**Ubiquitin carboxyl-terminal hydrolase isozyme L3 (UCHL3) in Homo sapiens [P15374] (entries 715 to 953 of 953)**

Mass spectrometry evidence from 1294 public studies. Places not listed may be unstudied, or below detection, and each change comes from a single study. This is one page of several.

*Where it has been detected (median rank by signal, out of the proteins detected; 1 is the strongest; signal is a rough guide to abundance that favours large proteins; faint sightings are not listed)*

- fibroblasts (Homo sapiens with Human betaherpesvirus 5) — no. 3700 of 6900 (1 study)
- kidney tubules — no. 3100 of 5000 (1 study)
- DKFZ-BT66 cells — no. 3400 of 5700 (1 study)
- HCCLM3 cells — no. 3500 of 5800 (1 study)
- iPSC-derived endothelial cells — no. 3800 of 6700 (1 study)
- MCF7 and T47D cells — no. 4000 of 7400 (1 study)
- GSC456 glioblastoma stem cells — no. 3900 of 7000 (1 study)
- KMS-34 cells — no. 3200 of 4700 (1 study)
- Ishikawa cells — no. 3600 of 5400 (2 studies, 2400 to 4700)
- induced hepatocytes — no. 3800 of 5900 (1 study)
- NCI-H929 cells — no. 4600 of 8500 (1 study)
- giant cell tumor of bone cells — no. 4200 of 7000 (1 study)
- osteosarcoma cells — no. 4200 of 7100 (1 study)
- synovial membrane — no. 4200 of 7000 (1 study)
- SEM cells — no. 4500 of 8100 (1 study)
- vertebra bone marrow — no. 3700 of 5400 (1 study)
- LNCaP AI cells — no. 4100 of 6700 (1 study)
- pelvis bone marrow — no. 3700 of 5500 (1 study)
- proximal tubular epithelial cells — no. 4100 of 6400 (1 study)
- osteoblasts — no. 4500 of 7100 (1 study)
- midbrain organoids — no. 4300 of 6300 (1 study)
- hippocampal graft (Homo sapiens with Mus musculus) — no. 4900 of 7600 (1 study)
- metastatic pancreatic ductal adenocarcinoma tumor — no. 4700 of 7000 (1 study)
- LM2 cells — no. 5100 of 7400 (1 study)
- trophectoderm-like cells — no. 5800 of 8600 (1 study)

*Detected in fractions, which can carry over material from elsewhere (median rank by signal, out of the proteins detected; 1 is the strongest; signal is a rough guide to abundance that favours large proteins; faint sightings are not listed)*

- MDA-MB-231 cells, cytosol — no. 290 of 4200 (1 study)
- LS1034 cells, culture medium — no. 390 of 5700 (1 study)
- SW480 cells, culture medium — no. 400 of 3700 (2 studies, 350 to 450)
- IMR-90 cells, soluble fraction — no. 560 of 7100 (1 study)
- HEK293 cells, culture medium — no. 340 of 2500 (1 study)
- blood, depleted of abundant proteins — no. 220 of 1100 (1 study)
- MHCC97L cells, culture medium — no. 250 of 1100 (1 study)
- MIA PaCa-2 cells, soluble fraction — no. 380 of 2000 (1 study)
- HT-29 cells, culture medium — no. 410 of 2200 (1 study)
- HPDE cells, culture medium — no. 390 of 2000 (1 study)
- HNSCC cell lines, culture medium — no. 520 of 3000 (1 study)
- BxPC-3 cells, culture medium — no. 490 of 2600 (1 study)
- BEAS-2B cells, cytoplasm — no. 610 of 3800 (1 study)
- naive pluripotent stem cells, chromatin — no. 750 of 5600 (1 study)
- MDA-MB-231 cells, sheddome supernatant — no. 460 of 2100 (1 study)
- myotubes, culture medium — no. 530 of 2500 (1 study)
- fibroblasts, culture medium — no. 450 of 1700 (1 study)
- HEK293 cells, cytosol — no. 650 of 3500 (1 study)
- pancreatic ductal adenocarcinoma cells, secretome — no. 630 of 3100 (1 study)
- pancreatic stellate cells, culture medium — no. 530 of 2100 (1 study)
- LoVo cells, culture medium — no. 550 of 2100 (1 study)
- U937 cells, culture medium — no. 550 of 2100 (1 study)
- HT-29 cells, extracellular vesicles — no. 600 of 2300 (1 study)
- HEK293F cells, cytosol — no. 670 of 2900 (1 study)
- ascites, extracellular vesicles — no. 670 of 2900 (1 study)
- seminal plasma, extracellular vesicles — no. 600 of 2200 (1 study)
- HIPEC cells, extracellular vesicles (Homo sapiens with Human betaherpesvirus 5) — no. 610 of 2300 (1 study)
- neuroblastoma xenograft, plasma membrane — no. 870 of 4400 (1 study)
- fibroblasts, cytosol — no. 1000 of 6100 (1 study)
- colorectal cancer organoids, culture medium — no. 810 of 3700 (1 study)
- Jurkat cells, extracellular vesicles — no. 900 of 4600 (1 study)
- COLO 205 cells, culture medium — no. 630 of 2200 (1 study)
- mesenchymal stromal cells, extracellular vesicles — no. 630 of 2200 (1 study)
- HBEC34-KT cells, culture medium — no. 970 of 5000 (1 study)
- Caco-2 cells, culture medium — no. 650 of 2200 (1 study)
- MDA-MB-231 cells, culture medium — no. 750 of 2800 (2 studies, 740 to 760)
- 3D bone model, culture medium — no. 670 of 2300 (1 study)
- HUVEC, culture medium — no. 820 of 3100 (1 study)
- fibroblasts, cytosol (Homo sapiens with Murine respirovirus) — no. 1100 of 5900 (1 study)
- PANC-1 cells, culture medium — no. 830 of 2800 (1 study)
- Expi293F cells, extracellular vesicles — no. 840 of 2900 (1 study)
- iPSC-derived motor neurons, synaptosomes — no. 970 of 3300 (1 study)
- HEK293F cells, cytoplasm — no. 1300 of 5700 (1 study)
- HEK293T cells, extracellular vesicles — no. 1100 of 4200 (1 study)
- HEK293 cells, soluble fraction — no. 1200 of 4300 (1 study)
- colorectal cancer cell lines, culture medium — no. 1200 of 4100 (1 study)
- nasal epithelial cells, mucus — no. 1200 of 4000 (1 study)
- engineered vascular tissue, soluble extract — no. 2300 of 8100 (1 study)

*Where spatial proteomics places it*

- cytosol — U2OS cells, Flp-In 293 cells, HEK293 cells, SGBS adipocytes, SGBS preadipocytes, iNeurons, HaCaT cells, iPSC-CMs, CFBE41o- cells, A549 cells

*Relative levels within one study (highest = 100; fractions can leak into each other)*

- haematopoietic and lymphoid cancer cell lines 100, large intestine cancer cell lines 71, pleura cancer cell lines 51, prostate cancer cell lines 50, down to biliary tract cancer cell lines 27
- HCC1937 cells 100, SK-BR-3 cells 57, HCC70 cells 56, HCC1954 cells 48, down to HCC1187 cells 28
- SUM149PT cells 100, BT-20 cells 94, HCC1419 cells 88, HCC1143 cells 75, down to MDA-MB-157 cells 54
- HCC1937 cells 100, MDA-MB-231 cells 51, HCC1599 cells 46, SUM185PE cells 44, down to HCC2157 cells 28
- SQ20B cells 100, JSQ-3 cells 28, SCC61 cells 20
- induced pluripotent stem cells 100, cortical neurons 79, neural progenitor cells 45
- HT-29 cells 100, RKO cells 49, induced pluripotent stem cells 45
- Caki-1 cells 100, ACHN cells 55, A-498 cells 49, ECRF24 cells 48, down to Caki-2 cells 33
- U-937 cells 100, PL-21 cells 88, MM1 cells 88, Mono-Mac-6 cells 81, down to THP-1 cells 31
- MN-60 cells 100, TANOUE cells 81, NALL-1 cells 75, MOLT-17 cells 73, down to RPMI-8402 cells 35
- SU.86.86 cells 100, TT cells 81, COR-L24 cells 55, KYSE-270 cells 36
- HEK293T cells 100, RPE1 cells 68, U2OS cells 59, HCT116 cells 34
- Huh7 cells 100, SNU-387 cells 67, SNU-182 cells 62, PLC/PRF/5 cells 48, down to HLE cells 23
- LPS141 cells 100, A431 cells 84, SK-MEL-147 cells 71, BLM cells 69, down to SK-MEL-2 cells 12
- SW1990 cells 100, Panc 10.05 cells 70, AsPC-1 cells 61, HPAC cells 47, down to MIA PaCa-2 cells 25
- Huh7 cells 100, SNU-387 cells 67, SNU-182 cells 62, PLC/PRF/5 cells 47, down to HLE cells 22
- OVSAHO cells 100, KURAMOCHI cells 98, ES-2 cells 67, SK-OV-3 cells 55, down to NIH:OVCAR-3 cells 34
- red blood cells 100, reticulocytes 62, bone marrow reticulocytes 16
- fractions of neural stem cells: cytosol 100, whole 92, nucleus 20
- MDA-MB-231 cells 100, MCF10A cells 67, BT-549 cells 42
- fractions of HEK293T cells: whole 100, microsomes 67, REEP5-positive ER membrane vesicles 38
- fractions of HEK293T cells: whole 100, microsomes 57, SEC61b-positive ER membrane vesicles 52

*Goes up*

- PeS-9 (4 µM, 48 h) vs DMSO vehicle, in human 22Rv1 prostate cancer cells: 2x (n=3)
- EBV infection (7 days) vs uninfected, in primary B cells isolated from human peripheral blood and cultured: 1.5x (n=3)
- EBV infection (14 days) vs uninfected, in primary B cells isolated from human peripheral blood and cultured: 1.4x (n=3)
- EBV infection (28 days) vs uninfected, in primary B cells isolated from human peripheral blood and cultured: 1.7x (n=3)
- 24 h after induction vs uninduced, both DMSO vehicle, in chromatin fraction of human BLaER1 cells: 1.7x (n=3)
- SARS-CoV-2 infection (24 h) vs mock, in human Calu-3 cells: 1.3x (n=3)
- development group (neonates and infants) vs children and adults, in brain microvessels isolated from post-mortem human cortex: 5.2x (n=10)
- subarachnoid hemorrhage vs control, in cerebrospinal fluid from human patients: 1.6x (n=4)
- primary colorectal cancer tumour vs normal colon tissue, in formalin-fixed paraffin-embedded tissue from colorectal cancer patients: 2.1x (n=16)
- neurons vs neural progenitor cells, in cortical neurons differentiated from human induced pluripotent stem cells vs neural progenitor cells differentiated from human induced pluripotent stem cells: 1.6x (n=6)
- HNF4A DNA-binding domain deletion vs wild type, at day 16, in immature hepatocytes (day 16 of differentiation) derived from human embryonic stem cells: 1.7x (n=4)
- PSTK knockout vs wild type, in human HT-1080 cells: 1.8x (n=5)
- PSTK knockout vs wild type, both treated with BSO, in human HT-1080 cells: 1.8x (n=5)
- PHD2 and GSTP1 double knockout vs control, in human HT29 colorectal cancer cells: 1.6x (n=3)
- 25 µM mitragynine (24 h) vs DMSO vehicle, in human HT-29 colorectal adenocarcinoma cells: 1.6x (n=5)
- ionizing radiation-induced senescence vs proliferating cells, in human hTERT RPE-1 retinal pigment epithelial cells: 2.2x (n=4)
- Inflachromene (5 days) vs untreated, in proliferative early-passage human IMR90 lung fibroblasts: 2.5x (n=3)
- day 2 vs day 0 of neuronal differentiation, in H9 human embryonic stem cells differentiating into induced neurons by NGN2 induction: 1.3x (n=2)
- day 4 vs day 0 of neuronal differentiation, in H9 human embryonic stem cells differentiating into induced neurons by NGN2 induction: 1.5x (n=2)
- day 6 vs day 0 of neuronal differentiation, in H9 human embryonic stem cells differentiating into induced neurons by NGN2 induction: 1.3x (n=2)
- day 8 vs day 0 of neuronal differentiation, in H9 human embryonic stem cells differentiating into induced neurons by NGN2 induction: 1.7x (n=2)
- day 10 vs day 0 of neuronal differentiation, in H9 human embryonic stem cells differentiating into induced neurons by NGN2 induction: 1.5x (n=2)
- day 60 vs day 5 of maturation, wild type, in human iPSC-derived cardiomyocytes: 3.3x (n=3)
- day 60 vs day 5 of maturation, cTnC D65A mutant, in human iPSC-derived cardiomyocytes: 1.8x (n=3)
- passage 0 vs day 17 of differentiation, in human induced pluripotent stem cells differentiated into keratinocytes in culture: 1.6x (n=5)
- liver metastasis vs normal adjacent colon mucosa, in liver tissue of patients with metastatic colorectal cancer vs colon tissue of patients with metastatic colorectal cancer: 2.5x (n=4)
- LNCaP prostate cancer cells vs benign RWPE-1 cells, both in MEM, in human LNCaP prostate cancer cells vs human RWPE-1 benign prostate epithelial cells: 1.7x (n=3)
- FGF2 (24 h) vs control, in human MCF-7 breast cancer cells: 1.5x (n=3)
- MDA-MB-231 triple-negative breast cancer cells vs non-tumorigenic MCF-10A cells, in human MDA-MB-231 breast cancer cells vs human MCF-10A breast epithelial cells: 1.5x (n=9)
- 10 nM crenolanib plus 50 nM HPI-1 vs DMSO control, in extracellular vesicles secreted by human MOLM-14 acute myeloid leukemia cells: 1.3x (n=3)
- CAF-induced MDSC vs immature dendritic cells, in monocyte-derived myeloid cells from healthy human blood donors: 1.6x (n=3)
- IGF1 supplementation vs none, day 5 of differentiation, in primary human myotubes differentiated in culture from skeletal muscle myoblasts in serum-free medium: 1.6x (n=4)
- IGF1 supplementation vs none, day 8 of differentiation, in primary human myotubes differentiated in culture from skeletal muscle myoblasts in serum-free medium: 1.8x (n=4)
- IGF1 supplementation vs none, day 9 of differentiation, in primary human myotubes differentiated in culture from skeletal muscle myoblasts in serum-free medium: 1.5x (n=4)
- IGF1 supplementation vs none, day 10 of differentiation, in primary human myotubes differentiated in culture from skeletal muscle myoblasts in serum-free medium: 1.8x (n=4)
- day 10 vs day 1 of differentiation, with IGF1, in primary human myotubes differentiated in culture from skeletal muscle myoblasts in serum-free medium: 1.8x (n=4)
- radioresistant OE33R vs parental radiosensitive OE33P, in human OE33 oesophageal adenocarcinoma cells: 2.1x (n=4)
- olaparib plus abiraterone (24 h) vs untreated, in patient-derived organoids from metastatic prostate cancer (line B110L): 2x (n=2)
- ZNF217 knockout vs wild type, in human RC-K8 lymphoma cell clones: 1.4x (n=4)
- erythrocytes vs circulating reticulocytes, in human erythrocytes isolated from peripheral blood vs human circulating reticulocytes isolated from peripheral blood: 1.6x (n=4)
- palbociclib alone (enlarged) vs palbociclib plus Torin1 for 6 days, in human RPE1 cells arrested in G1 with palbociclib: 1.6x (n=3)
- enlarged cells vs contact-inhibited cells, both in palbociclib for 6 days, in human RPE1 cells arrested in G1 with palbociclib: 1.4x (n=3)
- differentiation for 10 days vs undifferentiated, wild type, in human SH-SY5Y neuroblastoma cells: 2.1x (n=3)
- periprosthetic joint infection vs non-infectious arthroplasty failure, in sonicate fluid from arthroplasty components removed at revision surgery from people: 2x (n=24)
- MZ1-resistant vs parental, in human SUM159 breast cancer cells: 2.1x (n=4)
- CPSF6 knockdown vs non-silencing control, both at 37 °C, in human U-2 OS osteosarcoma cells: 1.7x (n=4)
- reconditioning with whole blood vs decellularized, in tissue-engineered human veins: 4.3x (n=15)
- miR-141 overexpression vs scrambled control, in human WPMY-1 prostate stromal cells: 1.5x (n=3)

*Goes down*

- bone marrow (immature) reticulocytes vs circulating reticulocytes, in human bone marrow reticulocytes vs human circulating reticulocytes isolated from peripheral blood: 4x (n=4)
- BT-549 triple-negative breast cancer cells vs non-tumorigenic MCF-10A cells, in human BT-549 breast cancer cells vs human MCF-10A breast epithelial cells: 1.6x (n=9)
- 60 days of differentiation vs undifferentiated stem cells, in human neocortex-derived neuroepithelial stem cell cultures: 2.1x (n=3)
- 120 days of differentiation vs undifferentiated stem cells, in human neocortex-derived neuroepithelial stem cell cultures: 1.7x (n=2)
- 3D bioreactor vs 2D plate culture, supermeres, in conditioned medium of human DiFi colorectal cancer cells: quantified only in Supermere 2D (n=3)
- embryoid bodies vs iPSCs, in embryoid bodies differentiated from human hi12 iPSCs vs human hi12 induced pluripotent stem cells: 1.3x (n=3)
- cerebral amyloid angiopathy vs non-demented controls (Braak 0-3), in frontal cortex tissue homogenates from human donors: 1.7x (n=5)
- chronic heat stress 39 °C for 1 day vs 37 °C, wild type, in human HEK293T cells: 1.5x (n=3)
- chronic heat stress 39 °C for 4 days vs 37 °C, wild type, in human HEK293T cells: 1.6x (n=3)
- MG132 vs DMSO in complete medium, in human HEK293T cells: 1.5x (n=4)
- MG132 vs DMSO in cysteine-free medium, in human HEK293T cells: 1.6x (n=4)
- MG132 (from 2 h after infection) vs no MG132, in vaccinia virus infection at 12 h, in human HFFF-TERT fibroblasts: 1.6x (n=3)
- Torin2 (24 h) vs DMSO, in human HMC3 microglial cells: 1.5x (n=3)
- miR-940 overexpression vs control pre-miR transfection, in human HT-1080 fibrosarcoma cells: 1.5x (n=4)
- ATG12 knockout vs wild type, in day-12 induced neurons derived from human H9 embryonic stem cells: 1.5x (n=3)
- iPSC 201B7 vs parental dermal fibroblasts, in human induced pluripotent stem cells 201B7 vs human dermal fibroblasts HDF1388 in culture: 1.5x (n=3)
- day 7 of neuronal differentiation vs undifferentiated iPSCs, in human KOLF2.1J iPSCs differentiated into neurons in culture: 2.9x (n=5)
- day 14 of neuronal differentiation vs undifferentiated iPSCs, in human KOLF2.1J iPSCs differentiated into neurons in culture: 1.7x (n=5)
- day 21 of neuronal differentiation vs undifferentiated iPSCs, in human KOLF2.1J iPSCs differentiated into neurons in culture: 2x (n=5)
- day 28 of neuronal differentiation vs undifferentiated iPSCs, in human KOLF2.1J iPSCs differentiated into neurons in culture: 2.3x (n=5)
- day 5 vs day 3 of doxycycline-induced NGN3 differentiation, in human NGN3-inducible iPSC-derived neurons (NGN3m line) differentiated in culture: 1.7x (n=3)
- HSV-1 (MOI 1, 5 days) vs mock infection, in human iPSC-derived (KOLF2.1J) neurons differentiated for 21 days: 1.6x (n=3)
- day 7 of differentiation vs day 0 iPSCs, in human Ff-I01 iPSCs differentiated into hepatocyte-like cells in 2D culture: 2.5x (n=3)
- day 9 of differentiation vs day 0 iPSCs, in human Ff-I01 iPSCs differentiated into hepatocyte-like cells in 2D culture: 2.4x (n=3)
- day 11 of differentiation vs day 0 iPSCs, in human Ff-I01 iPSCs differentiated into hepatocyte-like cells in 2D culture: 2.5x (n=3)
- day 13 of differentiation vs day 0 iPSCs, in human Ff-I01 iPSCs differentiated into hepatocyte-like cells in 2D culture: 2.6x (n=3); this study has 2 more such comparisons
- hepatocellular carcinoma tumor vs adjacent non-tumor tissue, in liver tissue from patients with hepatocellular carcinoma: 1.8x (n=124)
- hepatocellular carcinoma tumor vs matched adjacent non-tumor tissue, in liver tissue of hepatocellular carcinoma patients: 2x (n=8)
- hepatocellular carcinoma tumor vs adjacent non-tumorous liver, in immune cell-depleted cell pellets (tumor, hepatocyte and stromal cells) from liver tissue of patients with hepatocellular carcinoma: 2.1x (n=29)
- severe alcohol-related hepatitis vs healthy liver, in RIPA-soluble protein fraction of human liver tissue: 1.6x (n=11)
- bicalutamide-resistant vs parental, in human LNCaP prostate cancer cells grown as 3D organoids in matrix: 1.6x (n=4)
- apalutamide-resistant vs parental, in human LNCaP prostate cancer cells grown as 3D organoids in matrix: 1.5x (n=4)
- long-term estrogen deprivation vs parental regular medium, in human MCF7 breast cancer cells: 1.6x (n=3)
- neural progenitor cells vs pluripotent stem cells, in neural progenitor cells differentiated from human induced pluripotent stem cells vs human induced pluripotent stem cells: 2x (n=6)
- HPV8-E7 wild type vs empty vector, in culture supernatant of human N/TERT keratinocytes grown on fibronectin: quantified only in empty vector (n=6)
- 500 nM brequinar (7 days) vs DMSO, in human PaTu-8902 pancreatic cancer cells: 1.4x (n=3)
- PC3 prostate cancer cells vs benign RWPE-1 cells, both in MEM, in human PC3 prostate cancer cells vs human RWPE-1 benign prostate epithelial cells: 1.6x (n=3)
- day 18 vs day 0 of neuronal induction, 2D culture, in human ReNcell neural stem cells differentiated into neurons: 1.4x (n=2)
- retinoic acid (7 days) vs vehicle, in human SH-SY5Y neuroblastoma cells: 1.7x (n=3)
- differentiated vs undifferentiated, wild type, in human SH-SY5Y neuroblastoma cells: 1.6x (n=3)
- retinoic acid in 10% FBS for 6 days vs undifferentiated, in human SH-SY5Y neuroblastoma cells: 1.5x (n=3)
- retinoic acid then retinoic acid plus TPA in 10% FBS for 6 days vs undifferentiated, in human SH-SY5Y neuroblastoma cells: 1.6x (n=3)
- hypospermatogenesis vs obstructive azoospermia with normal spermatogenesis, in formalin-fixed paraffin-embedded testis biopsies from men with azoospermia: 2.9x (n=9)
- Sertoli cell only syndrome vs obstructive azoospermia with normal spermatogenesis, in formalin-fixed paraffin-embedded testis biopsies from men with azoospermia: 3.6x (n=9)

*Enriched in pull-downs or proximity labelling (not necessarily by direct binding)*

- p62 pull-down vs IgG control, untreated cells, in anti-p62 immunoprecipitates from human A549 cells vs IgG control immunoprecipitates from human A549 cells: quantified only in p62 IP untreated (n=4)
- HA-Ub-PA probe pull-down vs no-probe control, in anti-HA pull-downs of lysate from human BT549 breast cancer cells: 210x (n=2)
- HA-Ub-VME probe pull-down vs no-probe control, in anti-HA pull-downs of lysate from human BT549 breast cancer cells: 220x (n=2)
- NEDD8 bait vs empty beads, in affinity enrichments from human HEK293 cell extracts: 570x (n=3)
- pS65-NEDD8 bait vs empty beads, in affinity enrichments from human HEK293 cell extracts: 570x (n=3)
- non-hydrolyzable pS65-NEDD8 bait vs empty beads, in affinity enrichments from human HEK293 cell extracts: 170x (n=3)
- ubiquitin bait vs empty beads, in affinity enrichments from human HEK293 cell extracts: 1100x (n=3); this study has 2 more such comparisons
- hydroxylamine-treated (S-palmitoylated protein enrichment) vs no hydroxylamine control, in acyl-biotin exchange streptavidin pull-downs from human HEK293 cells: 20x (n=4)
- Strep-tagged ubiquitin pull-down vs empty beads, in Strep-Tactin pull-downs from human HEK293T whole cell extract: 23x (n=3)
- APEX2-HspB2 with equimolar HspB3 vs APEX2-NLS control, in streptavidin pull-downs of biotinylated proteins from human HEK293T cells: 3.6x (n=2)
- NUDT5-3xFlag pull-down vs untagged control pull-down, in anti-FLAG pull-downs from human HEK293T cells: 2.1x (n=3, technical repeats)
- OTULIN activity-based probe pull-down vs no-probe control, in streptavidin pull-downs from ATP-depleted lysates of human Jurkat T cells: quantified only in OTULIN probe (n=4)
- NEDD8 bait vs empty beads, in affinity enrichments from human SH-SY5Y cell extracts: quantified only in NEDD8 (n=3)
- ubiquitin bait vs empty beads, in affinity enrichments from human SH-SY5Y cell extracts: quantified only in Ub (n=3)
- pS65-ubiquitin bait vs empty beads, in affinity enrichments from human SH-SY5Y cell extracts: quantified only in pUb (n=3)
- non-hydrolyzable pS65-ubiquitin bait vs empty beads, in affinity enrichments from human SH-SY5Y cell extracts: quantified only in nh-pUb (n=3)
- HA-Ub-PA probe pull-down vs no-probe control, in anti-HA pull-downs from human SH-SY5Y neuroblastoma cell lysates: 190x (n=2)
- OB-b3 probe (1 µM) vs null probe (20 µM), in biotin-azide Neutravidin pull-downs of photo-crosslinked probe-labelled proteins from human SJSA-1 cells: quantified only in OB-b3 probe (n=4)
- OP-1 probe (10 µM) vs null probe (20 µM), in biotin-azide Neutravidin pull-downs of photo-crosslinked probe-labelled proteins from human SJSA-1 cells: quantified only in OP-1 probe (n=4)
- PP-2 probe (5 µM) vs null probe (20 µM), in biotin-azide Neutravidin pull-downs of photo-crosslinked probe-labelled proteins from human SJSA-1 cells: quantified only in PP-2 probe (n=4)

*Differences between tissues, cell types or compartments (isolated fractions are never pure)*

- anion exchange early peak vs protein extract, in guanidine-HCl extracts of thoracic aortic aneurysm tissue from patients: 8x higher (n=3)
- anion exchange late peak vs early peak, in guanidine-HCl extracts of thoracic aortic aneurysm tissue from patients: quantified only in AEX early peak (n=3)
- EV-rich SEC fraction vs bulk protein SEC fraction, in Homo sapiens ascites: 9.2x lower (n=12)
- nucleus vs cytosol, resting cells, in Homo sapiens CD4+ T cells: 9.4x lower (n=3)
- membrane/organelle fraction vs cytosol, resting cells, in Homo sapiens CD4+ T cells: 4.2x lower (n=3)
- nucleus vs cytoplasm in mock-infected cells, in Homo sapiens cultured cells: 16x lower (n=4)
- supermeres vs extracellular vesicle pellet, 2D culture, in conditioned medium of human DiFi colorectal cancer cells: quantified only in Supermere 2D (n=3)
- foreskin fibroblasts vs HS980 embryonic stem cells, in Homo sapiens: 1.3x higher (n=3)
- HCT116 vs HCT15 cells, both with BSA vehicle, in Homo sapiens: 1.6x lower (n=6)
- nuclear fraction vs cytoplasmic fraction, in Homo sapiens HEK293F cells: quantified only in cytoplasm input (n=4)
- microsomes vs cell lysate, in human HEK293T cells expressing cleavable epitope-tagged REEP5: 1.6x lower (n=3)
- microsomes vs cell lysate, in human HEK293T cells expressing cleavable epitope-tagged SEC61b: 1.8x lower (n=3)
- HLE cells vs PH5CH hepatocytes, in Homo sapiens: 1.7x lower (n=3)
- HT-29 cells vs iPSCs, in Homo sapiens: 2.2x higher (n=3)
- hiPS cells vs HEK293 cells, both carrying inducible KRAB-dCas9, in Homo sapiens: 1.6x lower (n=3)
- neurites vs somata, wild-type ZNF804A, in Homo sapiens iPSC-derived cortical neurons: 2.1x higher (n=5)
- KURAMOCHI vs NIHOVCAR3 cells, in Homo sapiens: 2.9x higher (n=6)
- KURAMOCHI vs CAOV3 cells, in Homo sapiens: 2.2x higher (n=6)
- nucleus vs whole cell input, in human neural stem cells: 3.5x lower (n=4)
- nucleus vs cytosol, in human neural stem cells: 4x lower (n=4)
- hSYN1::dTomato+ neurons vs SOX2::EGFP+ progenitors at day 40, in Homo sapiens: 1.4x higher (n=3)
- hSYN1::dTomato+ neurons vs SOX2::EGFP+ progenitors at day 60, in Homo sapiens: 1.6x higher (n=3)
- hSYN1::dTomato+ neurons vs SOX2::EGFP+ progenitors at day 90, in Homo sapiens: 1.4x higher (n=3)
- PC3 vs 22RV1 cells, both vehicle controls in full medium, in Homo sapiens: 1.5x lower (n=2)
- skull vs pelvis, in Homo sapiens: 1.6x higher (n=15)
- visceral vs subcutaneous adipose tissue, in Homo sapiens: 1.6x lower (n=32)

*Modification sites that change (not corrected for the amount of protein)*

- K110 acetylation (P15374): HDAC3 knockout with catalytically inactive HDAC3 vs wild type, in human HAP1 cells: 1.7x lower (n=3)
- S130 phosphorylation (P15374): monkeypox virus infection (24 h) vs mock, in human foreskin fibroblast HFF-1 cells: 1.5x higher (n=5)
- S130 phosphorylation (P15374): differentiated adipocytes (solvent) vs preadipocytes, in differentiated human SGBS adipocytes at day 12 vs human SGBS preadipocytes: 2.2x higher (n=4)
- S161 phosphorylation (P15374): 10% serum (10 min) vs untreated, in human HaCaT cells: 3.1x higher (n=4)
- S161 phosphorylation (P15374): TNF (15 min) vs untreated, in human U937 cells (control clones): 2.8x higher (n=7)